== CCAAT enhancer binding protein zeta (CEBPZ) in Sus scrofa ==

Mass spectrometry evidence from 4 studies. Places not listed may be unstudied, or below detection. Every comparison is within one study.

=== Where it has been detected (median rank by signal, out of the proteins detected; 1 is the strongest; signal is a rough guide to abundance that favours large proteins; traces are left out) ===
  pancreatic ductal organoids [rank 1900 of 8300 (1 study)]
  anterior pituitary cells [rank 2400 of 6400 (1 study)]
  granulosa cells [rank 2900 of 4300 (1 study)]
  pancreas [rank 4600 of 6900 (1 study)]